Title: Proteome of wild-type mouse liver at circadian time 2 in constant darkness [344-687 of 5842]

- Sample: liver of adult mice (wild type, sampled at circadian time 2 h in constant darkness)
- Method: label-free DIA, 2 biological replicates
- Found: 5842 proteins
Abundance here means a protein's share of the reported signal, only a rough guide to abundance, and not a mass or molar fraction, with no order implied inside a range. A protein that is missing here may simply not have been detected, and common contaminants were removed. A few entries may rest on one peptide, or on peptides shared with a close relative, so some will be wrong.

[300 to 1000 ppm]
Acetoacetyl-CoA synthetase (Aacs); Arylacetamide deacetylase (Aadac); Alanine--tRNA ligase, cytoplasmic (Aars1); 4-aminobutyrate aminotransferase, mitochondrial (Abat); 3-ketoacyl-CoA thiolase A, peroxisomal (Acaa1a); Long-chain specific acyl-CoA dehydrogenase, mitochondrial (Acadl); Acyl-coenzyme A thioesterase 1 (Acot1); Acyl-coenzyme A thioesterase 13 (Acot13); Long-chain-fatty-acid--CoA ligase 5 (Acsl5); Acyl-coenzyme A synthetase ACSM5, mitochondrial (Acsm5); Actin, gamma-enteric smooth muscle (Actg2); Alpha-actinin-4 (Actn4); Guanidino acid hydrolase, mitochondrial (Agmat); Aldo-keto reductase family 1, member C19 (Akr1c19); Delta-aminolevulinic acid dehydratase (Alad); 2-aminomuconic semialdehyde dehydrogenase (Aldh8a1); Apolipoprotein E (Apoe); ADP-ribosylation factor 5 (Arf5); Actin-related protein 2/3 complex subunit 4 (Arpc4); Aspartate dehydrogenase domain-containing protein (Aspdh); Sodium/potassium-transporting ATPase subunit alpha-1 (Atp1a1); Sodium/potassium-transporting ATPase subunit beta-1 (Atp1b1); ATP synthase F(0) complex subunit g, mitochondrial (Atp5mg); ATP synthase F(0) complex subunit k, mitochondrial (Atp5mk); Methylglutaconyl-CoA hydratase, mitochondrial (Auh).
Complement C3 (C3); Calnexin (Canx); Cell division control protein 42 homolog (Cdc42); Liver carboxylesterase 1 (Ces1); Acylcarnitine hydrolase (Ces2c); Carboxylesterase 3B (Ces3b); Clathrin heavy chain 1 (Cltc); Cytosolic non-specific dipeptidase (Cndp2); Atypical kinase COQ8A, mitochondrial (Coq8a); Cytochrome c oxidase subunit 6C (Cox6c); Cathepsin B (Ctsb); Cathepsin D (Ctsd); Cytochrome P450 2C44 (Cyp2c23); Cytochrome P450 2J5 (Cyp2j5); Cytochrome P450 4V2 (Cyp4v2); Dolichyl-diphosphooligosaccharide--protein glycosyltransferase subunit DAD1 (Dad1); Aspartate--tRNA ligase, cytoplasmic (Dars1); D site-binding protein (Dbp); L-xylulose reductase (Dcxr); Dehydrogenase/reductase SDR family member 4 (Dhrs4); Dihydrolipoyl dehydrogenase, mitochondrial (Dld); Elongation factor 1-delta (Eef1d); Elongation factor 1-gamma (Eef1g); Adrenodoxin, mitochondrial (Fdx1); Fibrinogen alpha chain (Fga).
Phospholemman (Fxyd1); Neutral alpha-glucosidase AB (Ganab); 1,4-alpha-glucan-branching enzyme (Gbe1); Glycine cleavage system H protein, mitochondrial (Gcsh); Rab GDP dissociation inhibitor beta (Gdi2); Glycine N-acyltransferase-like protein (Gm4952); Glucose-6-phosphate isomerase (Gpi); Glutathione S-transferase Mu 3 (Gstm3); Vigilin (Hdlbp); 3-hydroxyisobutyryl-CoA hydrolase, mitochondrial (Hibch); Hydroxymethylglutaryl-CoA lyase, mitochondrial (Hmgcl); Heterogeneous nuclear ribonucleoprotein K (Hnrnpk); Heat shock protein HSP 90-alpha (Hsp90aa1); Ras GTPase-activating-like protein IQGAP2 (Iqgap2); Kinesin family member 13B (Kif13b); Kynurenine 3-monooxygenase (Kmo); Endoribonuclease LACTB2 (Lactb2); Protein ERGIC-53 (Lman1); Leucine-rich repeat-containing protein 59 (Lrrc59); Acyl-protein thioesterase 1 (Lypla1); NADP-dependent malic enzyme (Me1); Methyltransferase-like 26 (Mettl26); Mitochondrial amidoxime-reducing component 1 (Mtarc1); Major urinary protein 18 (Mup18/Mup6/Mup11); NADH dehydrogenase [ubiquinone] 1 alpha subcomplex subunit 13 (Ndufa13).
NADH dehydrogenase [ubiquinone] 1 alpha subcomplex subunit 7 (Ndufa7); NADH dehydrogenase [ubiquinone] 1 alpha subcomplex subunit 8 (Ndufa8); NADH dehydrogenase [ubiquinone] flavoprotein 2, mitochondrial (Ndufv2); Na(+)/H(+) exchange regulatory cofactor NHE-RF1 (Nherf1); Proliferation-associated protein 2G4 (Pa2g4); Phenazine biosynthesis-like domain-containing protein 2 (Pbld2); Pyruvate dehydrogenase E1 component subunit alpha, somatic form, mitochondrial (Pdha1); Phosphoglycerate mutase 1 (Pgam1); Peroxisomal sarcosine oxidase (Pipox); Pyruvate kinase PKLR (Pklr); Purine nucleoside phosphorylase (Pnp); Ribose-phosphate pyrophosphokinase 2 (Prps2); Ribonuclease inhibitor (Rnh1); Large ribosomal subunit protein uL16 (Rpl10); Large ribosomal subunit protein uL13 (Rpl13a); Large ribosomal subunit protein eL15 (Rpl15); Large ribosomal subunit protein uL22 (Rpl17); Large ribosomal subunit protein eL27 (Rpl27); Large ribosomal subunit protein eL30 (Rpl30); Large ribosomal subunit protein eL36 (Rpl36); Large ribosomal subunit protein uL10 (Rplp0); Dolichyl-diphosphooligosaccharide--protein glycosyltransferase subunit 1 (Rpn1); Small ribosomal subunit protein uS15 (Rps13); Small ribosomal subunit protein uS9 (Rps16); Small ribosomal subunit protein eS17 (Rps17).
Small ribosomal subunit protein eS19 (Rps19); Small ribosomal subunit protein eS21 (Rps21); Small ribosomal subunit protein uS12 (Rps23); Small ribosomal subunit protein eS24 (Rps24); Small ribosomal subunit protein eS4 (Rps4x); Small ribosomal subunit protein uS4 (Rps9); Protein transport protein Sec61 subunit alpha isoform 1 (Sec61a1); Serine protease inhibitor A3K (Serpina3k); Sideroflexin-1 (Sfxn1); Hepatic sodium/bile acid cotransporter (Slc10a1); Mitochondrial dicarboxylate carrier (Slc25a10); Electrogenic aspartate/glutamate antiporter SLC25A12, mitochondrial (Slc25a12); Electrogenic aspartate/glutamate antiporter SLC25A13, mitochondrial (Slc25a13); Sulfide:quinone oxidoreductase, mitochondrial (Sqor); Translocon-associated protein subunit alpha (Ssr1); START domain-containing protein 10 (Stard10); Succinate--CoA ligase [ADP-forming] subunit beta, mitochondrial (Sucla2); Succinate--CoA ligase [GDP-forming] subunit beta, mitochondrial (Suclg2); Sulfotransferase (Sult1a1); Protein-glutamine gamma-glutamyltransferase 2 (Tgm2); Mitochondrial import inner membrane translocase subunit Tim13 (Timm13); Transketolase (Tkt); Heat shock protein 75 kDa, mitochondrial (Trap1); Tetratricopeptide repeat protein 36 (Ttc36); Ubiquitin-like modifier-activating enzyme 1 (Uba1).
Ubiquitin-conjugating enzyme E2 N (Ube2n); UDP-glucuronosyltransferase (Ugt2b36); Cytochrome b-c1 complex subunit 7 (Uqcrb); Vitamin K epoxide reductase complex subunit 1 (Vkorc1); 14-3-3 protein beta/alpha (Ywhab); 14-3-3 protein zeta/delta (Ywhaz).

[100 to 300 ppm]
APOBEC1 complementation factor (A1cf); Acyl-CoA dehydrogenase family member 11 (Acad11); Peroxisomal acyl-coenzyme A oxidase 2 (Acox2); Beta-actin-like protein 2 (Actbl2); Actin-related protein 3 (Actr3); Aminoacylase-1 (Acy1); Glycogen debranching enzyme (Agl); Adenylate kinase 4, mitochondrial (Ak4); Succinate-semialdehyde dehydrogenase, mitochondrial (Aldh5a1); Fructose-bisphosphate aldolase A (Aldoa); Alpha-methylacyl-CoA racemase (Amacr); Probable imidazolonepropionase (Amdhd1); Annexin A6 (Anxa6).
Annexin A7 (Anxa7); Aldehyde oxidase 3 (Aox3); Apolipoprotein A-II (Apoa2); Adenine phosphoribosyltransferase (Aprt); Asialoglycoprotein receptor 1 (Asgr1); Sarcoplasmic/endoplasmic reticulum calcium ATPase 2 (Atp2a2); Beta-2-microglobulin (B2m); Bile acid-CoA:amino acid N-acyltransferase (Baat); 2-oxoisovalerate dehydrogenase subunit beta, mitochondrial (Bckdhb); Carbonic anhydrase 2 (Ca2); Calmodulin-3 (Calm3); F-actin-capping protein subunit alpha-2 (Capza2); T-complex protein 1 subunit gamma (Cct3).
T-complex protein 1 subunit zeta (Cct6a); T-complex protein 1 subunit eta (Cct7); T-complex protein 1 subunit theta (Cct8); Cofilin-1 (Cfl1); Coiled-coil-helix-coiled-coil-helix domain-containing protein 2 (Chchd2); Choline dehydrogenase, mitochondrial (Chdh); CDGSH iron-sulfur domain-containing protein 1 (Cisd1); Carboxymethylenebutenolidase homolog (Cmbl); UMP-CMP kinase (Cmpk1); Coatomer subunit alpha (Copa); Cytochrome c oxidase subunit 6A1, mitochondrial (Cox6a1); Peroxisomal carnitine O-octanoyltransferase (Crot); Quinone oxidoreductase (Cryz).
Cathepsin Z (Ctsz); Cytochrome P450, family 2, subfamily c, polypeptide 67 (Cyp2c67); Cytochrome P450 (Cyp2d22); unspecific monooxygenase (Cyp2j9); Cytochrome P450 3A13 (Cyp3a13); Cytochrome P450 3A (Cyp3a44); Cytochrome P450 4A10 (Cyp4a10); Cytochrome P450 4A14 (Cyp4a14); Leukotriene-B4 omega-hydroxylase 3 (Cyp4f14); N(G),N(G)-dimethylarginine dimethylaminohydrolase 1 (Ddah1); Aromatic-L-amino-acid decarboxylase (Ddc); Trans-1,2-dihydrobenzene-1,2-diol dehydrogenase (Dhdh); Dihydrolipoyllysine-residue acetyltransferase component of pyruvate dehydrogenase complex, mitochondrial (Dlat).
Dihydrolipoyllysine-residue succinyltransferase component of 2-oxoglutarate dehydrogenase complex, mitochondrial (Dlst); Dipeptidyl peptidase 4 (Dpp4); Dihydropyrimidine dehydrogenase [NADP(+)] (Dpyd); Enoyl-CoA hydratase domain-containing protein 3, mitochondrial (Echdc3); Epidermal growth factor receptor (Egfr); Eukaryotic translation initiation factor 2 subunit 1 (Eif2s1); Eukaryotic translation initiation factor 5A-1 (Eif5a); Bifunctional glutamate/proline--tRNA ligase (Eprs1); Persulfide dioxygenase ETHE1, mitochondrial (Ethe1); Fibrinogen gamma chain (Fgg); Flavin-containing monooxygenase 1 (Fmo1); Galactokinase (Galk1); Guanidinoacetate N-methyltransferase (Gamt).
GTP cyclohydrolase 1 feedback regulatory protein (Gchfr); Hexokinase-4 (Gck); Glucokinase regulatory protein (Gckr); Glutamate--cysteine ligase catalytic subunit (Gclc); Glutaminase liver isoform, mitochondrial (Gls2); Alanine aminotransferase 2 (Gpt2); Progranulin (Grn); Glutathione reductase, mitochondrial (Gsr); Glutathione S-transferase A2 (Gsta2); Glutathione S-transferase Mu 2 (Gstm2); Glutathione S-transferase Mu 6 (Gstm6); Glutathione S-transferase theta-1 (Gstt1); Glycogen [starch] synthase, liver (Gys2).
Histone H1.0 (H1-0); Alpha-globin (Hbat1); Heme-binding protein 1 (Hebp1); Heterogeneous nuclear ribonucleoprotein A3 (Hnrnpa3); Heterogeneous nuclear ribonucleoprotein D0 (Hnrnpd); Heterogeneous nuclear ribonucleoprotein F (Hnrnpf); Heterogeneous nuclear ribonucleoprotein U (Hnrnpu); 4-hydroxy-2-oxoglutarate aldolase, mitochondrial (Hoga1); Hemopexin (Hpx); Estradiol 17-beta-dehydrogenase 11 (Hsd17b11); Very-long-chain 3-oxoacyl-CoA reductase (Hsd17b12); Estradiol 17-beta-dehydrogenase 2 (Hsd17b2); 17-beta-hydroxysteroid dehydrogenase type 6 (Hsd17b6).
NADPH-dependent 3-keto-steroid reductase Hsd3b5 (Hsd3b5); Heat shock 70 kDa protein 1B (Hspa1b); Hydroxylysine kinase (Hykk); Isoamyl acetate-hydrolyzing esterase 1 homolog (Iah1); Indoleamine 2,3-dioxygenase 2 (Ido2); Igh protein (Igh); Interferon-inducible GTPase 1 (Iigp1); MICOS complex subunit Mic60 (Immt); Ketohexokinase (Khk); Importin subunit beta-1 (Kpnb1); Mitochondrial proton/calcium exchanger protein (Letm1); Lon protease homolog, mitochondrial (Lonp1); Leucine-rich PPR motif-containing protein, mitochondrial (Lrpprc).
Leukotriene A-4 hydrolase (Lta4h); Core histone macro-H2A.1 (Macroh2a1); Mitochondrial antiviral-signaling protein (Mavs); Transport and Golgi organization protein 1 homolog (Mia3); Methylmalonyl-CoA mutase, mitochondrial (Mmut); Mitochondrial pyruvate carrier 2 (Mpc2); 3-mercaptopyruvate sulfurtransferase (Mpst); Mitochondrial amidoxime reducing component 2 (Mtarc2); Myosin light polypeptide 6 (Myl6); Nascent polypeptide-associated complex subunit alpha, muscle-specific form (Naca); NAD kinase 2, mitochondrial (Nadk2); Nicotinate phosphoribosyltransferase (Naprt); Nucleolin (Ncl).
NADH dehydrogenase [ubiquinone] 1 alpha subcomplex subunit 10, mitochondrial (Ndufa10); NADH dehydrogenase [ubiquinone] 1 alpha subcomplex subunit 5 (Ndufa5); NADH dehydrogenase [ubiquinone] 1 beta subcomplex subunit 3 (Ndufb3); NADH dehydrogenase [ubiquinone] iron-sulfur protein 2, mitochondrial (Ndufs2); NADH dehydrogenase [ubiquinone] flavoprotein 1, mitochondrial (Ndufv1); 2-oxoglutarate dehydrogenase complex component E1 (Ogdh); 5-oxoprolinase (Oplah); Polyadenylate-binding protein 1 (Pabpc1); Bifunctional 3'-phosphoadenosine 5'-phosphosulfate synthase 2 (Papss2); Pterin-4-alpha-carbinolamine dehydratase (Pcbd1); Poly(rC)-binding protein 2 (Pcbp2); Propionyl-CoA carboxylase alpha chain, mitochondrial (Pcca); Propionyl-CoA carboxylase beta chain, mitochondrial (Pccb).
Ethanolamine-phosphate cytidylyltransferase (Pcyt2); Pyridoxal kinase (Pdxk); Phosphatidylethanolamine-binding protein 1 (Pebp1); Phosphatidylethanolamine N-methyltransferase (Pemt); Profilin-1 (Pfn1); 6-phosphogluconolactonase (Pgls); Phytanoyl-CoA dioxygenase, peroxisomal (Phyh); Pyridoxine-5'-phosphate oxidase (Pnpo); Serum paraoxonase/arylesterase 1 (Pon1); Inorganic pyrophosphatase (Ppa1); Serine/threonine-protein phosphatase 2A 65 kDa regulatory subunit A alpha isoform (Ppp2r1a); Prolyl endopeptidase (Prep); Proline dehydrogenase 1, mitochondrial (Prodh).
Proteasome subunit alpha type-5 (Psma5); Proteasome subunit alpha type-6 (Psma6); Proteasome subunit beta type-6 (Psmb6); 26S proteasome regulatory subunit 4 (Psmc1); 26S proteasome regulatory subunit 7 (Psmc2); 26S proteasome non-ATPase regulatory subunit 2 (Psmd2); Polypyrimidine tract-binding protein 1 (Ptbp1); Prostaglandin E synthase 3 (Ptges3); Peroxisomal membrane protein 2 (Pxmp2); Globin domain-containing protein (Q9CY06); Ras-related protein Rab-18 (Rab18); Ras-related protein Rab-35 (Rab35); Ras-related protein Rab-5C (Rab5c).
Ras-related protein Rab-6A (Rab6a); Ras-related protein Rab-7a (Rab7a); Ras-related C3 botulinum toxin substrate 1 (Rac1); GTP-binding nuclear protein Ran (Ran); Receptor expression-enhancing protein 6 (Reep6); Transforming protein RhoA (Rhoa); Large ribosomal subunit protein uL1 (Rpl10a); Large ribosomal subunit protein uL11 (Rpl12); Large ribosomal subunit protein eL20 (Rpl18a); Large ribosomal subunit protein eL21 (Rpl21); Large ribosomal subunit protein uL23 (Rpl23a); Large ribosomal subunit protein uL3 (Rpl3); Large ribosomal subunit protein eL32 (Rpl32).
Large ribosomal subunit protein eL38 (Rpl38); Large ribosomal subunit protein uL18 (Rpl5); Large ribosomal subunit protein uL2 (Rpl8); Dolichyl-diphosphooligosaccharide--protein glycosyltransferase subunit 2 (Rpn2); Small ribosomal subunit protein eS10 (Rps10); Small ribosomal subunit protein uS19 (Rps15); Small ribosomal subunit protein uS10 (Rps20); Small ribosomal subunit protein eS7 (Rps7); Sorting and assembly machinery component 50 homolog (Samm50); Small COPII coat GTPase SAR1B (Sar1b); Protein transport protein Sec23A (Sec23a); Protein transport protein Sec61 subunit beta (Sec61b); Methanethiol oxidase (Selenbp1).
Alpha-1-antitrypsin 1-1 (Serpina1a); Antithrombin-III (Serpinc1); Sedoheptulokinase (Shpk); Tricarboxylate transport protein, mitochondrial (Slc25a1); Mitochondrial ornithine transporter 1 (Slc25a15); Solute carrier family 2, facilitated glucose transporter member 2 (Slc2a2); Sodium-coupled neutral amino acid transporter 3 (Slc38a3); Band 3 anion transport protein (Slc4a1); Solute carrier organic anion transporter family member 1B2 (Slco1b2); Sepiapterin reductase (Spr); Translocon-associated protein subunit delta (Ssr4); Stress-induced-phosphoprotein 1 (Stip1); Sulfotransferase 1 family member D1 (Sult1d1).
Sulfite oxidase, mitochondrial (Suox); Threonine--tRNA ligase 1, cytoplasmic (Tars1); Tryptophan 2,3-dioxygenase (Tdo2); Thyroid hormone-inducible hepatic protein (Thrsp); Alpha-tocopherol transfer protein (Ttpa); Tubulin alpha-1C chain (Tuba1c); Tubulin beta-2A chain (Tubb2a); Thioredoxin (Txn); Thioredoxin-like protein 1 (Txnl1); Ubiquitin-conjugating enzyme E2 L3 (Ube2l3); UDP-glucuronosyltransferase 1A9 (Ugt1a9); Ugt2b37; UDP-glucuronosyltransferase 3A2 (Ugt3a2).
Cytochrome b-c1 complex subunit 9 (Uqcr10); 5-hydroxyisourate hydrolase (Urah); Vinculin (Vcl); Vimentin (Vim); von Willebrand factor A domain-containing protein 8 (Vwa8).